**Mus musculus Pulmonary surfactant-associated protein B (Sftpb) [P50405]**

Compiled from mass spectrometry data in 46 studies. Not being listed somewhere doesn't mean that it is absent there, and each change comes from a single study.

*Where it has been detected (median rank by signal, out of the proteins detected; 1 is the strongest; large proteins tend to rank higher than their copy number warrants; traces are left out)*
  bronchoalveolar lavage fluid: #57 of 320 (5 studies, 16 to 350)
  liver-recruited macrophages: #220 of 4600 (1 study)
  alveolar macrophages: #250 of 4000 (1 study)
  lung: #340 of 5000 (22 studies, middle half 100 to 560)
  alveolar type 2 cells: #540 of 3700 (1 study)
  type II pneumocytes: #550 of 1600 (1 study)
  urine: #510 of 1300 (2 studies, 320 to 700)
  blood plasma: #610 of 1400 (3 studies, 540 to 800)
  lung tumor: #1200 of 5000 (2 studies, 500 to 1900)
  lung neutrophils: #1000 of 3800 (1 study)

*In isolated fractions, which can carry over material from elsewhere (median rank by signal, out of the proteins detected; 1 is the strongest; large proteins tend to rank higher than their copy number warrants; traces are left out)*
  lung, nuclear extract: #160 of 7400 (1 study)
  bronchoalveolar lavage fluid, extracellular vesicles: #34 of 280 (2 studies, 18 to 50)
  lung, extracellular vesicles: #170 of 2600 (1 study)
  lung, integral membranes: #380 of 2200 (1 study)
  lung, insoluble fraction: #520 of 2000 (1 study)

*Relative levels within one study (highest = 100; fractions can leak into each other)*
  lung 100

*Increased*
  ischemia-reperfusion injury vs sham, both on methionine-deprived diet — kidney of male mice — quantified only in IRI Met-deprived (n=3)
  proximal tubule megalin deletion vs Cre-negative control, before cardiac arrest and CPR — 24 h urine collections from adult LRP2(fl/fl);apoE-Cre mice — 28-fold (n=2)

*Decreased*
  carbon black (162 µg, day 1) vs vehicle control — bronchoalveolar lavage fluid of mice after intratracheal instillation — 2-fold (n=3)
  LPS (48 h) vs unchallenged, wild type mice — bronchoalveolar lavage fluid of mice — 8.8-fold
  LPS (48 h) vs unchallenged, mannose receptor knockout mice — bronchoalveolar lavage fluid of mice — 6.5-fold
  4 weeks vs 1 week of age — kidney of C57BL/6J mice — 4.9-fold (n=10)

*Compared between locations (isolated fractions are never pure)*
  lung vs kidney — Mus musculus — quantified only in lung (n=3)
  lung vs liver, ZT7 — Mus musculus nuclear extract — quantified only in Lung ZT7 (n=3)
  lung vs liver, ZT10 — Mus musculus nuclear extract — quantified only in Lung ZT10 (n=3)